Hddc2 (5'-deoxynucleotidase HDDC2) in Mus musculus

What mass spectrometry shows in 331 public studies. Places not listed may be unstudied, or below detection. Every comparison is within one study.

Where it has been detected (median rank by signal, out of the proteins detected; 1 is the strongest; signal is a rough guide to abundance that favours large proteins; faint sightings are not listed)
* primary myoblasts | #1000 of 6000 (1 study)
* small cell lung cancer cells | #1300 of 5700 (1 study)
* fetal liver HSPCs | #1100 of 3800 (1 study)
* pluripotent stem cells | #1500 of 7000 (1 study)
* bEnd.3 cells | #1600 of 5300 (2 studies, 940 to 2200)
* renal proximal tubule cells | #1000 of 2000 (1 study)
* lung fibroblasts | #2000 of 7100 (1 study)
* rectus femoris muscle | #1200 of 2700 (1 study)
* marginal zone B cells | #1700 of 4900 (1 study)
* splenic marginal zone B cells | #1700 of 4900 (1 study)
* pre-B cells | #1400 of 3100 (1 study)
* quadriceps muscle | #1600 of 4200 (2 studies, 1000 to 2200)
* iKras PDAC cells | #1800 of 5100 (1 study)
* Th17 cells | #1700 of 4600 (2 studies, 1600 to 1800)
* T cells | #2000 of 6100 (3 studies, 1100 to 3500)
* LM3 cells | #1900 of 5800 (1 study)
* spermatogonia | #2200 of 7300 (1 study)
* MII oocytes | #1900 of 5200 (2 studies)
* cortex | #1700 of 4200 (3 studies, 1600 to 2600)
* thymus | #2500 of 7800 (3 studies, 2100 to 2900)
* mammary tumor cells | #1500 of 2800 (2 studies, 1400 to 1500)
* hypothalamus | #2200 of 6200 (6 studies, 460 to 4000)
* CD8+ T cells | #2300 of 6700 (10 studies, middle half 1900 to 3400)
* spleen T cells | #1700 of 3300 (1 study)
* gonadal adipose tissue | #2400 of 6400 (1 study)
* preCFU-E bone marrow progenitors | #2000 of 4400 (1 study)
* splenic red pulp macrophages | #2400 of 6400 (1 study)
* late 2-cell embryo | #2200 of 5200 (2 studies, 1800 to 2700)
* CD4+ T cells | #2400 of 6100 (5 studies, 1400 to 3700)
* neocortex | #2200 of 5100 (1 study)
* pericytes | #2200 of 5000 (1 study)
* CGR8 cells | #2400 of 6000 (1 study)
* pancreas | #2700 of 7400 (2 studies, 2600 to 2800)
* retinal progenitor cells | #2200 of 4700 (1 study)
* embryonic cerebral cortex | #2500 of 6200 (2 studies, 2300 to 2700)
* gastrocnemius muscle | #2000 of 4100 (3 studies, 1400 to 2300)
* neuroblastoma tumor | #2900 of 8200 (2 studies, 2100 to 3700)
* bone marrow-derived dendritic cells | #1800 of 3200 (1 study)
* lung adenocarcinoma cells | #2400 of 5500 (1 study)
* cultured hippocampal neurons | #2100 of 4400 (1 study)
* blood progenitor cells | #2900 of 8300 (1 study)
* late 1-cell embryo | #2300 of 5200 (2 studies, 1900 to 2800)
* calvarial osteoblasts | #2300 of 4800 (1 study)
* large intestine | #2800 of 7300 (1 study)
* ovary | #2700 of 6900 (2 studies, 2400 to 3100)
* skeletal muscle | #2100 of 4200 (6 studies, 1600 to 2500)
* epididymal white adipose tissue | #2700 of 6700 (2 studies, 2400 to 3100)
* lens fiber cells | #1600 of 2300 (1 study)
* RAW264.7 cells | #2400 of 5100 (4 studies, 840 to 3300)
* heart | #2400 of 4900 (3 studies, 2100 to 3000)
* hippocampus | #2600 of 5800 (19 studies, middle half 2100 to 3100)
* hematopoietic progenitor cells | #2800 of 6600 (1 study)
* pancreatic epithelial cells | #2500 of 5400 (1 study)
* brown adipose tissue | #2700 of 6000 (4 studies, 2200 to 4100)
* embryo head | #3000 of 7400 (1 study)
* spleen | #3100 of 8100 (7 studies, 2300 to 3400)
* cytotoxic T cells | #2800 of 6600 (5 studies, 2600 to 3000)
* intestinal epithelial cells | #3000 of 7300 (1 study)
* AML12 cells | #2200 of 4100 (3 studies, 2200 to 3300)
* neural stem cells | #2900 of 6500 (2 studies, 2300 to 3500)
* striatum | #2700 of 5700 (7 studies, 2400 to 5000)
* Pfa1 cells | #2300 of 4100 (1 study)
* preMegE bone marrow progenitors | #2300 of 4200 (1 study)
* Hoxb8-derived macrophages | #2600 of 5100 (2 studies, 2400 to 2700)
* anterior presomitic mesoderm | #3100 of 7500 (1 study)
* NIH-3T3 cells | #2500 of 4600 (6 studies, 1400 to 4700)
* full-grown oocytes | #2100 of 3400 (1 study)
* activated splenocytes | #2600 of 5000 (1 study)
* spermatocytes | #3100 of 7000 (1 study)
* activated B cells | #3200 of 7800 (2 studies, 3000 to 3500)
* intestine | #3200 of 7800 (2 studies, 2300 to 4200)
* cancer-associated fibroblasts | #2700 of 5500 (1 study)
* nucleus accumbens | #2700 of 5400 (1 study)
* soleus muscle | #2400 of 4200 (5 studies, 1400 to 2800)
* somites | #3300 of 7500 (1 study)
* brain endothelial cells | #2800 of 5500 (3 studies, 2400 to 2800)
* posterior presomitic mesoderm | #3200 of 7400 (1 study)
* γδT17 cells | #2900 of 6100 (1 study)
* GT1-7 cells | #2400 of 4200 (1 study)
* cerebral cortex | #3100 of 6800 (7 studies, 2300 to 5000)
* jejunum | #3300 of 7600 (2 studies, 3300 to 3400)
* embryo | #2800 of 5400 (2 studies, 2200 to 3500)
* mIMCD-3 cells | #2800 of 5100 (2 studies, 2400 to 3100)
* pancreatic cancer cells | #3300 of 7100 (1 study)
* bone marrow pro/pre-B cells | #2500 of 4200 (1 study)
* hippocampal neurons | #3300 of 7300 (2 studies, 3100 to 3600)
* brain | #3000 of 5800 (27 studies, middle half 2300 to 3600)
* forepaw | #2300 of 3500 (1 study)
* C2C12 myotubes | #2900 of 5300 (2 studies, 1700 to 4000)
* spinal cord | #2900 of 5400 (2 studies, 1800 to 4000)
* midbrain | #2800 of 5100 (1 study)
* colon epithelium (Mus musculus with Citrobacter rodentium) | #3200 of 6300 (1 study)
* round spermatids | #3100 of 6100 (2 studies, 1400 to 4800)
* testis | #3400 of 7200 (5 studies, 990 to 4000)
* embryonic stem cells | #3000 of 5300 (15 studies, middle half 2500 to 3300)
* sperm | #2700 of 4600 (2 studies, 2600 to 2900)
* head | #3100 of 5800 (1 study)
* embryonic fibroblasts | #3200 of 6400 (17 studies, middle half 2200 to 4300)
* frontal cortex | #3000 of 5400 (2 studies, 2800 to 3200)
* spleen B cells | #3100 of 5900 (2 studies, 2800 to 3500)
* right ventricle | #2900 of 4900 (1 study)
* pancreatic cancer organoids | #2900 of 5100 (1 study)
* femur | #3200 of 6200 (1 study)
* kidney | #3400 of 6600 (12 studies, middle half 3100 to 3800)
* B16-F10 cells | #3500 of 7400 (1 study)
* prefrontal cortex | #3300 of 6400 (1 study)
* cortical neurons | #3100 of 5800 (6 studies, 1200 to 4700)
* colon | #3900 of 8800 (3 studies, 3600 to 4000)
* immortalized bone marrow-derived macrophages | #3000 of 5100 (3 studies)
* cerebellum | #3400 of 6700 (4 studies, 3200 to 3700)
* cortical neurons (Mus musculus with West Nile virus) | #2900 of 4800 (1 study)
* BV-2 cells | #3300 of 6200 (3 studies, 1800 to 4100)
* stomach | #3700 of 7700 (3 studies, 3400 to 3700)
* kidney tubules | #3400 of 6600 (1 study)
* sublingual gland | #2600 of 3900 (1 study)
* B16 cells | #3200 of 5600 (1 study)
* submandibular gland | #2700 of 3900 (1 study)
* gastruloids | #3000 of 5000 (1 study)
* lymph node T cells | #3600 of 7000 (1 study)
* diaphragm | #3400 of 6100 (1 study)
* small intestine | #3300 of 6000 (2 studies, 2800 to 3900)
* Th2 cells | #3700 of 7200 (2 studies, 3400 to 4000)
* subcutaneous white adipose tissue | #3400 of 6100 (3 studies, 2800 to 3700)
* peritoneal macrophages | #3600 of 6800 (1 study)
* CLU177 cells | #2800 of 4100 (1 study)
* sciatic nerve | #3600 of 6700 (4 studies, 2600 to 4800)
* colon epithelial cells | #3300 of 5800 (4 studies, 2100 to 5200)
* mast cells | #3600 of 6600 (1 study)
* cardiac outflow tract | #3500 of 6200 (1 study)
* Neuro-2a cells | #3800 of 7200 (2 studies, 3100 to 4400)
* retina | #3700 of 6800 (2 studies, 3400 to 3900)
* forearm bone | #3600 of 6400 (1 study)
* microglia | #3500 of 6100 (4 studies, 3400 to 3600)
* paw skin | #3800 of 6900 (2 studies, 3700 to 3800)
* Ba/F3 cells | #3300 of 5300 (2 studies, 2600 to 4000)
* astrocytes | #3800 of 6800 (2 studies, 2900 to 4700)
* B cells | #3800 of 6800 (2 studies, 3100 to 4500)
* visceral adipose tissue | #3700 of 6300 (2 studies, 1700 to 5800)
* adipose tissue | #3800 of 6500 (1 study)
* Paneth cells (Mus musculus with Salmonella enterica) | #3200 of 4600 (1 study)
* pelvis | #3700 of 6100 (1 study)
* spinal cord stem cell cultures | #4200 of 7700 (1 study)
* E0771 cells | #3700 of 6000 (1 study)
* AML cells | #3600 of 5600 (1 study)
* podocytes | #4200 of 7400 (1 study)
* fibroblasts | #4400 of 7900 (1 study)
* lung | #4100 of 6800 (10 studies, middle half 3300 to 4700)
* lung tumor | #3800 of 5500 (1 study)
* ML-1 cells | #4300 of 7000 (1 study)
* thalamus | #4800 of 8800 (1 study)
* glomeruli | #5100 of 9700 (1 study)
* distal colon | #4000 of 6000 (1 study)
* LLC cells | #3800 of 5500 (1 study)
* forebrain | #4500 of 7600 (1 study)
* proximal colon | #4100 of 5900 (1 study)
* cultured microglia | #4500 of 7000 (1 study)
* bone marrow | #4700 of 7600 (2 studies, 4000 to 5400)
* bone marrow-derived macrophages | #4400 of 6400 (4 studies, 3500 to 5100)
* gonadal white adipocytes | #4800 of 7600 (1 study)
* kidney glomerulus | #5100 of 8800 (1 study)
* MutuDC cells | #4500 of 6400 (1 study)
* dorsal root ganglion | #5400 of 8800 (2 studies, 5000 to 5800)
* spinal cord macrophages | #5500 of 8400 (1 study)
* subcutaneous adipose tissue | #5800 of 8700 (1 study)

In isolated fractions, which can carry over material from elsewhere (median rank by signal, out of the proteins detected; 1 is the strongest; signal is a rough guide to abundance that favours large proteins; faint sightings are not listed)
* mesothelial cells, cytosol | #780 of 4200 (1 study)
* dental epithelium, nucleus | #550 of 2000 (1 study)
* cancer-associated fibroblasts, culture medium | #730 of 3400 (1 study)
* hippocampus, synaptosomes | #930 of 5000 (1 study)
* cortical neuron neurites, neurites | #1200 of 4500 (1 study)
* bone marrow, cytoplasm | #2100 of 7300 (1 study)

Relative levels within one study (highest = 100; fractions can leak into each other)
* late 2-cell embryo 100, 4-cell embryo 99, late 1-cell embryo 93, MII oocytes 87, down to blastocyst 21
* BV-2 cells 100, microglia 19, cultured microglia 12
* skeletal muscle 100, brain 67, gonadal adipose tissue 66, large intestine 55, down to spleen 20
* sciatic nerve 100, dorsal spinal cord 89, paw skin 70, dorsal root ganglion 48
* fractions of neural stem cells: cytosol 100, whole 55, nucleus 13
* septum 100, striatum 92, hippocampus 70, tectum 69, down to cerebellum 44
* fractions of 4T1 cells: blebbisomes 100, 2800 g pellet 58, motile vesicles 49, large extracellular vesicles 33, down to small extracellular vesicles 17

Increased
* TLR9 ligand added vs none, in Rock1 knockout B cells stimulated with anti-IgM and anti-CD40 — splenic CD23+ B cells from mice, purified and stimulated in vitro — 1.4× (n=4)
* day 3 vs day 0 of reprogramming, CYLD-deficient — mouse embryonic fibroblasts and early iPSC colonies during reprogramming with Yamanaka factors — 1.8× (n=3)
* CHIR99021 only (PD0325901 withdrawn) for 1 day vs 2iL — mouse E14Tg2a embryonic stem cells — quantified only in CHIR only d1 (n=3)
* 120 h vs 0 h — mouse embryonic stem cell-derived gastruloids — 1.6× (n=3)
* 96 h vs 0 h — mouse embryonic stem cell-derived gastruloids — 1.5× (n=3)
* Ssbp1 knockout vs control — ultrapure mitochondria isolated from hearts of 11-week-old mice — 2.4× (n=5)
* Ssbp1 knockout vs control — ultrapure mitochondria isolated from hearts of 17-week-old mice — 2.8× (n=5)
* LPS (6 h) vs untreated, in MARCKS knockout cells — immortalized mouse macrophages with CRISPR MARCKS knockout — 2.5× (n=3)
* liver-specific Lonp1 knockout vs wild type — liver of mice — 5.7× (n=3)
* IL-4 vs untreated — cultured primary mouse mast cells — 2× (n=4)
* IgE and IL-4 vs untreated — cultured primary mouse mast cells — 2.2× (n=4)
* IL-4 and IL-33 vs untreated — cultured primary mouse mast cells — 1.5× (n=4)
* beta-cell Vps41 knockout vs floxed control — pancreatic islets of female mice — 1.9× (n=3)
* round spermatids vs late diplotene spermatocytes — sorted male germ cells from mouse testis — 1.8× (n=3)
* 14-week-old vs 4-week-old females — sciatic nerve of C57BL/6J mice — 1.5× (n=3)

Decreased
* Compound 27 Elovl1 inhibitor (5 days) vs vehicle — cytoplasmic fraction of bone marrow cells from INR leukemic mice co-cultured with bone marrow endothelial cells — 1.6× (n=3)
* FOXK1 overexpression vs empty vector, both activated with CD3/CD28 for 48 h — primary CD4+ T cells from mice transduced with a Foxk1 vector vs primary CD4+ T cells from mice transduced with an empty vector — 1.5× (n=4)
* CD3/CD28 activation for 24 h vs non-stimulated, empty vector — primary CD4+ T cells from mice transduced with an empty vector — 1.5× (n=4)
* CD3/CD28 stimulation for 48 h vs not stimulated, Foxk1 knockout — CD8+ T cells from wild-type mice — 2.2× (n=4)
* serum/LIF steady state vs 2iL ground state — mouse E14Tg2a embryonic stem cells — quantified only in 2iL ground state (n=3)
* 2iL to serum/LIF for 7 days vs 2iL — mouse E14Tg2a embryonic stem cells — quantified only in 2iL ground state (n=3)
* 30% caloric restriction vs ad libitum feeding, both with vehicle — kidney of adult male C57Bl6 mice — quantified only in ad libitum (n=5)
* Slc6a6 (TauT) knockout vs wild type — Lin-negative leukemia stem cells sorted from spleens of leukemic mice — 1.7× (n=5)
* 4F mini-oocytes (day 21) vs in vivo fully grown oocytes — oocyte-like cells (mini-oocytes) induced in culture from mouse embryonic stem cells vs fully grown oocytes collected from ovaries of mice — 1.8× (n=3)
* valinomycin vs vehicle — mouse NIH-3T3 fibroblasts — 1.8× (n=3)
* valinomycin with oleic acid vs valinomycin alone — mouse NIH-3T3 fibroblasts — 1.7× (n=3)
* postnatal day 5 vs day 2 — oocytes isolated from mouse ovaries — 2.1× (n=6)
* fluvastatin pre-treatment vs none, both LPS + IL-4 in normal medium — splenic B cells from adult C57BL/6J mice — 1.7× (n=4)

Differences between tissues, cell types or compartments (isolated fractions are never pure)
* MoVes vs small EVs — extracellular vesicles from mouse 4T1 breast cancer cells — 3.2× higher (n=3)
* isolated brain endothelial cells vs full brain tissue — Mus musculus — 1.6× lower (n=4)
* dorsal spinal cord vs dorsal root ganglia — Mus musculus — 1.9× higher (n=6)
* kidney vs liver, ZT7 — Mus musculus nuclear extract — quantified only in Kidney ZT7 (n=3)
* lung vs liver, ZT7 — Mus musculus nuclear extract — quantified only in Lung ZT7 (n=3)
* nucleus vs whole cell input — mouse neural stem cells — 3.8× lower (n=4)
* nucleus vs cytosol — mouse neural stem cells — 7.1× lower (n=4)
* pDC vs cDC2 — Mus musculus — 2.4× higher (n=4)